DNA translocase FtsK (ftsK), Pseudomonas aeruginosa [Q9I0M3]

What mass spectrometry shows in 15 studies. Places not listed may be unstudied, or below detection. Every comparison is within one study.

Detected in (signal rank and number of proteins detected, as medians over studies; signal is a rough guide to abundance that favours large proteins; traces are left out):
• cultured cells (Pseudomonas aeruginosa with Pseudomonas phage WCHPA-P1)  no. 580 of 3400 (1 study)
• cultured cells (Pseudomonas aeruginosa with Pseudomonas phage phiKZ)  no. 970 of 3000 (2 studies, 660 to 1300)
• cultured cells  no. 960 of 2800 (13 studies, middle half 690 to 1400)

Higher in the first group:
• carbenicillin (4 h) vs untreated 4 h control, in Pseudomonas aeruginosa clinical isolate LESB58 grown in cation-adjusted Mueller-Hinton broth: 2x (n=4)
• nutrient-replete growth vs 48 h nitrogen starvation, in Pseudomonas aeruginosa UCBPP-PA14 cells in MOPS minimal medium: 4.6x (n=4)